Title: Homo sapiens ORC2 Origin recognition complex subunit 2 (entries 1 to 241 of 482)

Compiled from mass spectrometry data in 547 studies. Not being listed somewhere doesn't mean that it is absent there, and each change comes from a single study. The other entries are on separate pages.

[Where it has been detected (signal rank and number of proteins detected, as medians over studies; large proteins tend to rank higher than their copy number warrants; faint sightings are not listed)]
  testis | rank 1000 of 5700 (1 study)
  foreskin fibroblasts | rank 1500 of 9000 (1 study)
  blastocyst | rank 1300 of 5800 (1 study)
  stem cell-derived cerebral organoids | rank 1300 of 5600 (1 study)
  OPM-2 cells | rank 1700 of 8100 (1 study)
  Huh7 cells (Homo sapiens with MERS coronavirus) | rank 1500 of 6900 (1 study)
  germinal vesicle oocytes | rank 1500 of 6000 (1 study)
  LP-1 cells | rank 1700 of 8100 (1 study)
  CHME3 cells | rank 1300 of 3800 (1 study)
  SNU-423 cells | rank 1700 of 6600 (1 study)
  giant cell tumor of bone cells | rank 1800 of 7000 (1 study)
  HLE-B3 cells | rank 1500 of 4600 (1 study)
  TIG-3 cells | rank 1800 of 6700 (1 study)
  hESC-derived organoids | rank 1800 of 7200 (1 study)
  RD cells (Homo sapiens with Enterovirus A71) | rank 1100 of 2600 (1 study)
  OVCAR-8 cells | rank 1800 of 6600 (1 study)
  induced pluripotent stem cells | rank 2000 of 7500 (16 studies, middle half 1700 to 2400)
  iPSC-derived cardiomyocyte differentiation culture | rank 1500 of 4400 (1 study)
  KYSE-270 cells | rank 2100 of 8300 (1 study)
  osteosarcoma cells | rank 1900 of 7100 (1 study)
  OCI-AML3 cells | rank 1700 of 5100 (2 studies, 72 to 3300)
  RC-K8 cells | rank 2100 of 7800 (1 study)
  OCI-Ly1 cells | rank 2200 of 7900 (1 study)
  KM12L4a cells | rank 1800 of 5600 (1 study)
  293T cells (Homo sapiens with Severe acute respiratory syndrome coronavirus 2) | rank 2100 of 7600 (1 study)
  cancer cell lines | rank 2000 of 6900 (2 studies, 2000 to 2100)
  trophectoderm-like cells | rank 2300 of 8600 (1 study)
  SW480 cells | rank 2100 of 7400 (6 studies, 1800 to 3200)
  293T cells | rank 2200 of 7600 (1 study)
  patient-derived tumoroids | rank 2000 of 6600 (1 study)
  induced hepatocytes | rank 1900 of 5900 (1 study)
  2-cell embryo | rank 2000 of 6100 (1 study)
  embryonic stem cells | rank 2200 of 7200 (5 studies, 1600 to 3500)
  U1 cells (Homo sapiens with Human immunodeficiency virus 1) | rank 2100 of 6400 (1 study)
  iPSC-derived cardiac cells | rank 2200 of 6800 (1 study)
  prostate tumor orthograft (Homo sapiens with Mus musculus) | rank 1400 of 3000 (1 study)
  SU.86.86 cells | rank 2400 of 7900 (1 study)
  Huh7 cells (Homo sapiens with Severe acute respiratory syndrome coronavirus 2) | rank 2300 of 7600 (1 study)
  T-ALL cells | rank 1900 of 4800 (2 studies, 1100 to 2600)
  SKM-1 cells | rank 2100 of 6000 (1 study)
  UT-7 cells | rank 2100 of 5900 (1 study)
  iPSC-derived cardiomyocytes | rank 2500 of 8600 (2 studies, 2400 to 2700)
  DLD-1 cells | rank 2400 of 7800 (4 studies, 600 to 4600)
  iPSC-derived dopaminergic neurons | rank 2600 of 8800 (1 study)
  Merkel cell carcinoma xenograft tumor (Homo sapiens with Mus musculus) | rank 2900 of 11000 (1 study)
  Flp-In 293 cells | rank 2400 of 7700 (1 study)
  SNU-C5 cells (Homo sapiens with Escherichia coli) | rank 2700 of 9100 (1 study)
  RKO cells | rank 2400 of 7300 (3 studies, 1400 to 3100)
  HAP1 cells | rank 2400 of 7100 (11 studies, middle half 2100 to 2900)
  HEL92.1.7 cells | rank 2200 of 5800 (1 study)
  Huh7 cells | rank 2500 of 7500 (8 studies, middle half 2300 to 3100)
  lymphoma cell lines | rank 2800 of 9100 (1 study)
  iPS cells | rank 1800 of 3800 (4 studies, 1400 to 3400)
  SK-MEL-28 cells | rank 3000 of 11000 (1 study)
  NALM-6 cells | rank 2600 of 8100 (1 study)
  SW1463 cells | rank 2700 of 8600 (1 study)
  A549-ACE2 cells | rank 2200 of 5700 (3 studies, 2000 to 3600)
  K562 cells | rank 2400 of 6500 (18 studies, middle half 2100 to 2900)
  SaOS-2 cells | rank 2200 of 5400 (2 studies, 1600 to 2700)
  NT2-D1 cells | rank 2100 of 4800 (1 study)
  A2780 cells | rank 2500 of 7300 (3 studies, 2300 to 2600)
  A549-ACE2 cells (Homo sapiens with Severe acute respiratory syndrome coronavirus 2) | rank 2300 of 5700 (3 studies, 2100 to 3800)
  Huh7 cells (Homo sapiens with SARS coronavirus) | rank 2400 of 6500 (1 study)
  ovarian clear cell carcinoma cells | rank 2300 of 6100 (1 study)
  A549-hACE2 cells (Homo sapiens with Severe acute respiratory syndrome coronavirus 2) | rank 2500 of 6700 (1 study)
  Flp-In T-REx 293 cells | rank 2800 of 8300 (1 study)
  NCI-H929 cells | rank 2800 of 8500 (1 study)
  HT-1080 cells | rank 2800 of 8200 (3 studies, 2700 to 2900)
  COR-L24 cells | rank 2800 of 8500 (1 study)
  SNU-C5 cells | rank 2800 of 8000 (1 study)
  A549-hACE2 cells | rank 2600 of 6700 (1 study)
  A431 cells | rank 2800 of 8000 (2 studies, 1800 to 3800)
  glioma stem cells | rank 2900 of 8500 (2 studies, 1600 to 4200)
  fibroblasts (Homo sapiens with human cytomegalovirus) | rank 2500 of 6600 (1 study)
  H9 embryonic stem cells | rank 2100 of 4600 (1 study)
  LNCaP AI cells | rank 2600 of 6700 (1 study)
  placenta | rank 1600 of 2500 (1 study)
  U937 cells | rank 2500 of 6100 (4 studies, 1600 to 3400)
  colorectal cancer organoids | rank 2500 of 6300 (2 studies, 1300 to 3700)
  HEK293T cells | rank 2400 of 5800 (33 studies, middle half 2100 to 2800)
  RS4;11 cells | rank 2500 of 5800 (1 study)
  CD4+ T cells | rank 2800 of 7700 (2 studies, 1800 to 3800)
  CD4+ CAR-T cells | rank 2300 of 5100 (1 study)
  HEK293 cells | rank 2700 of 7000 (34 studies, middle half 2200 to 3100)
  Hep3B2.1-7 cells | rank 2600 of 6600 (1 study)
  RD cells | rank 2900 of 7700 (2 studies, 2800 to 2900)
  SK-N-BE(2) cells | rank 2600 of 6600 (2 studies, 2300 to 2900)
  MM.1S cells | rank 2700 of 6800 (5 studies, 2500 to 3500)
  VCaP cells | rank 2600 of 6300 (2 studies, 2400 to 2800)
  Panc 10.05 cells | rank 2400 of 5500 (1 study)
  U2OS cells | rank 2800 of 7000 (10 studies, middle half 1800 to 3600)
  skin tumor | rank 2600 of 6500 (1 study)
  EOL-1 cells | rank 2500 of 5900 (1 study)
  DAOY cells | rank 2500 of 5900 (2 studies, 1900 to 3200)
  OE33 cells | rank 2200 of 4600 (2 studies, 2200 to 2300)
  ChiPS4 cells | rank 2100 of 3900 (1 study)
  KCNR cells | rank 3100 of 8700 (1 study)
  GP2d cells | rank 2600 of 6200 (1 study)
  THP-1 cells | rank 2600 of 6100 (8 studies, middle half 2600 to 2700)
  cervical squamous cell carcinoma cells | rank 2700 of 6300 (1 study)
  Calu-3 cells (Homo sapiens with Severe acute respiratory syndrome coronavirus 2) | rank 2900 of 7400 (3 studies, 2600 to 3900)
  iPSC-derived midbrain progenitor cells | rank 2700 of 6700 (1 study)
  SEM cells | rank 3000 of 8100 (1 study)
  MIA PaCa-2 cells | rank 2600 of 6100 (8 studies, middle half 2300 to 3200)
  HCT116 cells | rank 2700 of 6700 (19 studies, middle half 2400 to 3000)
  EA.hy926 cells | rank 3000 of 7900 (2 studies, 2600 to 3400)
  HT-29 cells | rank 3100 of 8300 (4 studies, 1900 to 3400)
  SH-SY5Y cells | rank 2900 of 7500 (12 studies, middle half 2400 to 3000)
  HFFF2 cells (Homo sapiens with Human betaherpesvirus 5) | rank 2800 of 6800 (1 study)
  SW620 cells | rank 2800 of 6800 (3 studies, 2400 to 3400)
  H1299 cells | rank 2900 of 7300 (3 studies, 2700 to 4800)
  NLF cells | rank 2000 of 3600 (1 study)
  MM6 cells | rank 2600 of 5900 (1 study)
  cultured cancer cells | rank 3100 of 8300 (1 study)
  A673 cells | rank 2700 of 6300 (1 study)
  OCI-AML2 cells | rank 2700 of 6100 (1 study)
  medulloblastoma tumor | rank 3200 of 8300 (1 study)
  U251 cells | rank 2800 of 6600 (2 studies, 1900 to 3800)
  bone marrow mesenchymal stem cells | rank 2900 of 7100 (1 study)
  NB4 cells | rank 2700 of 6000 (1 study)
  Huh7 xenograft tumor (Homo sapiens with Mus musculus) | rank 2300 of 4400 (1 study)
  BLM cells | rank 3100 of 7700 (1 study)
  OVCAR-3 cells | rank 3300 of 8700 (2 studies, 3000 to 3500)
  HMC3 cells | rank 3100 of 8100 (2 studies, 2400 to 3900)
  iPSC-derived neurons | rank 2900 of 6900 (5 studies, 2100 to 5500)
  AsPC-1 cells | rank 2900 of 6700 (1 study)
  neural progenitor cells | rank 3000 of 7300 (3 studies, 2500 to 3500)
  LX-2 cells | rank 3000 of 7300 (2 studies)
  QBI-293 cells | rank 2900 of 7000 (1 study)
  HL-60 cells | rank 2600 of 5500 (4 studies, 1900 to 3200)
  MDA-MB-468 cells | rank 3300 of 8800 (2 studies, 3000 to 3600)
  MAST109 cells | rank 3300 of 8700 (1 study)
  A549 cells (Homo sapiens with Influenza A virus) | rank 3300 of 8800 (2 studies, 2900 to 3700)
  colon cancer cells | rank 2800 of 6100 (1 study)
  MEL202 R625G-DEG cells | rank 3200 of 7900 (1 study)
  KBM-7 cells | rank 3100 of 7500 (1 study)
  KG-1 cells | rank 2800 of 6000 (1 study)
  Mast97 cells | rank 3300 of 8700 (1 study)
  Burkitt lymphoma tumor | rank 2500 of 4900 (1 study)
  T-REx-293 cells | rank 3000 of 7100 (2 studies, 2600 to 3400)
  KM12SM cells | rank 2900 of 6700 (1 study)
  ME-1 cells | rank 2700 of 5800 (1 study)
  CD34+ hematopoietic stem/progenitor cells | rank 3000 of 7000 (1 study)
  T cells | rank 2600 of 5300 (2 studies, 1800 to 3400)
  NCI-H660 cells | rank 3500 of 9500 (1 study)
  Jurkat cells | rank 2900 of 6500 (13 studies, middle half 2200 to 3600)
  LS1034 cells | rank 3200 of 7900 (1 study)
  SD-1 cells | rank 2800 of 5700 (1 study)
  MCF-7 cells | rank 3000 of 6700 (16 studies, middle half 2600 to 3200)
  BxPC-3 cells | rank 2100 of 3400 (2 studies)
  WaGa cells (Homo sapiens with Merkel cell polyomavirus) | rank 2400 of 4200 (1 study)
  pluripotent stem cells | rank 2800 of 5600 (1 study)
  imBMEP-A cells | rank 2200 of 3500 (1 study)
  PSN1 cells | rank 3500 of 8900 (1 study)
  BT-549 cells | rank 3200 of 7200 (2 studies, 2700 to 3600)
  NB1 cells | rank 3400 of 8300 (2 studies, 3300 to 3500)
  MCF7 and T47D cells | rank 3200 of 7400 (1 study)
  1321N1 cells | rank 3900 of 11000 (1 study)
  DU145 cells | rank 3000 of 6200 (2 studies, 2800 to 3100)
  neuroblastoma cells | rank 2300 of 3800 (1 study)
  JJN-3 cells | rank 3500 of 8400 (1 study)
  AMO-1 cells | rank 2400 of 3900 (2 studies, 1600 to 3200)
  SET-2 cells | rank 2900 of 5900 (1 study)
  HepG2 cells | rank 3400 of 7800 (11 studies, middle half 2800 to 3800)
  MOLM-13 cells | rank 2900 of 5800 (3 studies, 2200 to 3100)
  SK-MEL-147 cells | rank 3400 of 8000 (1 study)
  H460 cells | rank 3100 of 6500 (1 study)
  Calu-3 cells | rank 3300 of 7400 (2 studies, 2700 to 3900)
  OCI-AML5 cells | rank 2900 of 5900 (1 study)
  A549 cells | rank 3200 of 6900 (19 studies, middle half 2800 to 3700)
  Ramos cells | rank 3100 of 6600 (3 studies, 2200 to 4700)
  SIG-M5 cells | rank 2900 of 5800 (1 study)
  MEG-01 cells | rank 3300 of 7400 (1 study)
  bone marrow plasma cells | rank 3000 of 5900 (1 study)
  Caco-2 cells | rank 2600 of 4500 (3 studies, 1400 to 2900)
  Ishikawa cells | rank 3200 of 6800 (1 study)
  hTERT RPE-1 cells | rank 3400 of 7800 (2 studies, 2500 to 4300)
  MOLT-4 cells | rank 2900 of 5600 (2 studies, 2200 to 3600)
  BT-474 cells | rank 3400 of 7700 (2 studies, 3000 to 3800)
  NCI-H2030 cells | rank 2900 of 5600 (2 studies, 2600 to 3200)
  HEK293T cells (Homo sapiens with Severe acute respiratory syndrome coronavirus 2) | rank 2800 of 5200 (1 study)
  VL-17A cells | rank 3000 of 6100 (1 study)
  peripheral blood mononuclear cells | rank 2900 of 5500 (2 studies, 2200 to 3600)
  Ewing sarcoma xenograft tumors (Homo sapiens with Mus musculus) | rank 2900 of 5600 (1 study)
  A549 cells (Homo sapiens with Human adenovirus C serotype 5) | rank 2900 of 5600 (1 study)
  HD-MB03 cells | rank 2600 of 4300 (2 studies, 2300 to 2800)
  PLB-985 cells | rank 3000 of 5900 (1 study)
  HaCaT cells | rank 3600 of 8400 (3 studies, 3200 to 3900)
  UM-UC-3 cells | rank 2800 of 5200 (1 study)
  medulloblastoma | rank 3500 of 7700 (2 studies, 3100 to 3800)
  Kasumi-1 cells | rank 2600 of 4500 (3 studies, 1600 to 2700)
  PANC-1 cells | rank 3400 of 7200 (4 studies, 2200 to 3900)
  GSC456 glioblastoma stem cells | rank 3300 of 7000 (1 study)
  melanoma cells | rank 3400 of 7400 (1 study)
  BE(2)-C cells | rank 3400 of 7400 (1 study)
  SK-N-BE(2) cells (Homo sapiens with Human alphaherpesvirus 3) | rank 3000 of 5600 (1 study)
  D283 Med cells | rank 3900 of 9600 (1 study)
  bladder cancer cell lines | rank 2800 of 4900 (1 study)
  mobilized peripheral blood CD34+ cells | rank 3600 of 8300 (1 study)
  A549 cells (Homo sapiens with Simian adenovirus Y25 with Severe acute respiratory syndrome coronavirus 2) | rank 3200 of 6400 (1 study)
  naive pluripotent stem cells | rank 2600 of 4300 (1 study)
  ML-2 cells | rank 3100 of 5800 (1 study)
  MCF10A cells | rank 3400 of 7200 (5 studies, 220 to 4200)
  TT cells | rank 3600 of 8100 (1 study)
  osteoblasts | rank 3400 of 7100 (1 study)
  QH cells | rank 2400 of 3500 (1 study)
  MV4-11 cells | rank 3500 of 7400 (3 studies, 3000 to 4100)
  HEK293 Flp-In cells | rank 3700 of 8400 (1 study)
  OV231 cells | rank 3400 of 7200 (1 study)
  Caco-2 cells (Homo sapiens with Severe acute respiratory syndrome coronavirus 2) | rank 2900 of 5200 (3 studies, 2600 to 3000)
  JeKo-1 cells | rank 3000 of 5500 (1 study)
  NCI-H1568 cells | rank 3400 of 7200 (1 study)
  143B cells | rank 2700 of 4500 (1 study)
  Ewing sarcoma cells | rank 3500 of 7300 (1 study)
  WM239A cells | rank 3500 of 7200 (1 study)
  Mono-Mac-6 cells | rank 3200 of 6000 (1 study)
  PL-21 cells | rank 3100 of 5700 (1 study)
  neural stem cells | rank 3800 of 8400 (2 studies, 3700 to 3800)
  PeTa cells | rank 2500 of 3700 (1 study)
  MDA-MB-231 cells | rank 3200 of 5900 (16 studies, middle half 2600 to 3500)
  iPSC-derived macrophages | rank 3900 of 9100 (1 study)
  SUM159PT cells | rank 3100 of 5600 (5 studies, 1900 to 3500)
  OV81.2 cells | rank 3500 of 7200 (1 study)
  HMy2.C1R cells | rank 3600 of 7700 (1 study)
  22Rv1 cells | rank 3100 of 5600 (6 studies, 2900 to 3600)
  acute myeloid leukemia cells | rank 2700 of 4300 (1 study)
  PC-3 cells | rank 3500 of 7200 (6 studies, 2900 to 4700)
  gastric cancer cell lines | rank 3600 of 7500 (1 study)
  RH36 cells | rank 2700 of 4300 (1 study)
  BeWo b30 cells | rank 2600 of 4000 (1 study)
  fibroblasts (Homo sapiens with Human betaherpesvirus 5) | rank 3500 of 6900 (1 study)
  HUVEC-CS cells | rank 3200 of 5900 (1 study)
  HPAF-II cells | rank 3000 of 4900 (1 study)
  OKF6/TERT1 cells | rank 2700 of 4100 (1 study)
  CD8+ CAR-T cells | rank 3400 of 6400 (1 study)
  GAMG cells | rank 3500 of 7000 (2 studies, 3400 to 3700)
  A-498 cells | rank 3700 of 7400 (1 study)
  NBL-S cells | rank 2600 of 3900 (1 study)
  K029A cells | rank 3500 of 6600 (1 study)
  HPNE cells | rank 3000 of 4900 (1 study)
  KG-1a cells | rank 3300 of 6000 (1 study)